# Mrps23 Small ribosomal subunit protein mS23 in Rattus norvegicus [D3ZIN7]

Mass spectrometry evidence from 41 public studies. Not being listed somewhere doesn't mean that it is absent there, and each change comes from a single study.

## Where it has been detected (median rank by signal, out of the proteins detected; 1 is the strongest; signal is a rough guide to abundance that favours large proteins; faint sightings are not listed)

• atrial cardiomyocytes | no. 900 of 4400 (1 study)
• kidney tubules | no. 1000 of 5900 (1 study)
• glomerulus | no. 1100 of 6200 (1 study)
• R28 cells | no. 1000 of 4200 (1 study)
• cardiomyocytes | no. 1300 of 4700 (2 studies, 1200 to 1300)
• kidney | no. 1600 of 6200 (4 studies, 1300 to 2200)
• primitive heart tube | no. 1700 of 7100 (1 study)
• heart | no. 1400 of 4600 (5 studies, 880 to 1600)
• bone marrow mesenchymal stromal cells | no. 1900 of 7300 (1 study)
• heart primordium | no. 1900 of 7200 (1 study)
• skeletal muscle | no. 1300 of 3400 (1 study)
• right ventricle | no. 1600 of 5300 (1 study)
• left ventricle | no. 1700 of 5400 (1 study)
• INS-1E cells | no. 1900 of 6300 (2 studies, 1100 to 2600)
• RCS cells | no. 1400 of 3400 (1 study)
• INS-1 cells | no. 1800 of 5000 (1 study)
• NR8383 cells | no. 2100 of 6000 (1 study)
• testis | no. 2000 of 5600 (1 study)
• heart left ventricle | no. 1600 of 3300 (4 studies, 1200 to 2400)
• right atrium | no. 2200 of 5700 (1 study)
• left atrium | no. 2300 of 5600 (1 study)
• hippocampus | no. 2800 of 8000 (3 studies, 2700 to 3200)
• cerebral cortex | no. 2100 of 3900 (1 study)
• cerebellar white matter | no. 2400 of 4900 (1 study)
• cerebellum molecular layer | no. 2500 of 5100 (1 study)
• cultured neuronal cells | no. 2900 of 6300 (1 study)
• liver | no. 2600 of 4100 (5 studies, 1500 to 2700)
• PC12 cells | no. 2500 of 3600 (1 study)
• frontal cortex | no. 3500 of 6700 (1 study)
• submandibular gland | no. 2900 of 4700 (1 study)
• cortical neurons | no. 3000 of 4700 (1 study)
• lung | no. 3200 of 5100 (1 study)
• neurointermediate lobe of pituitary | no. 4400 of 6800 (1 study)

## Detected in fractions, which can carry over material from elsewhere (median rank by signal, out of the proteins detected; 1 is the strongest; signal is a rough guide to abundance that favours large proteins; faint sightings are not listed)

• INS-1E cells, membranes | no. 1000 of 9300 (1 study)
• liver, microsomes | no. 1600 of 5400 (1 study)

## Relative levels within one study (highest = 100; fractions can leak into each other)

• kidney 100, skeletal muscle 88, testis 55, lung 24
• fractions of INS-1E cells: membranes 100, whole 30, nucleus 23

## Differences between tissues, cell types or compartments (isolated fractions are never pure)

• membrane fraction vs total lysate [Rattus norvegicus INS-1E cells]: 2.7x higher (n=3)
• left atrium vs left ventricle [heart tissue of rats]: 1.7x lower (n=3)
• lung vs kidney [Rattus norvegicus]: 4.2x lower (n=4)
• testis vs kidney [Rattus norvegicus]: 1.7x lower (n=4)